## MRRFP1 (RRF domain-containing protein) in Gallus gallus

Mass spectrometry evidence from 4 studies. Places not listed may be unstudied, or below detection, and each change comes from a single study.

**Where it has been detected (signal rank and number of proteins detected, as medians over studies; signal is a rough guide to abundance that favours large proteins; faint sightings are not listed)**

* midbrain | no. 2800 of 5800 (1 study)
* chondrogenic micromass culture | no. 3500 of 5900 (1 study)
* brain | no. 4100 of 6300 (1 study)

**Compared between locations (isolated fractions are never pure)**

* Gallus gallus embryo cells; migrasomes (trypsin) vs cell body: 2.5-fold higher (n=2)